**E3 ubiquitin-protein ligase CHIP (PF3D7_0707700), Plasmodium falciparum [Q8IC12]**

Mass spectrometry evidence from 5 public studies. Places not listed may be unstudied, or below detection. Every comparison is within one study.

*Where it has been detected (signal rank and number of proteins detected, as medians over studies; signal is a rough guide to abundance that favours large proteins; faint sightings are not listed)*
• gametocytes; rank 530 of 4300 (1 study)
• cultured cells; rank 1000 of 3800 (2 studies, 900 to 1100)
• asexual blood stage (Plasmodium falciparum with Homo sapiens); rank 1300 of 5900 (1 study)
• cultured cells (Plasmodium falciparum with Homo sapiens); rank 1400 of 2500 (1 study)

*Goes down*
• GD1 knockout vs wild type, day 3, in Plasmodium falciparum gametocytes in cultured human red blood cells: 1.6× (n=5)
• GD1 knockout vs wild type, day 5, in Plasmodium falciparum gametocytes in cultured human red blood cells: 1.9× (n=5)

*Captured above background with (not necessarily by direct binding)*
• PhIL1-BirA-GFP with biotin vs wild-type 3D7 with biotin, in streptavidin pull-downs from Plasmodium falciparum PfPhIL1-BirA-GFP blood-stage parasites vs streptavidin pull-downs from Plasmodium falciparum 3D7 blood-stage parasites: 2.8× (n=2)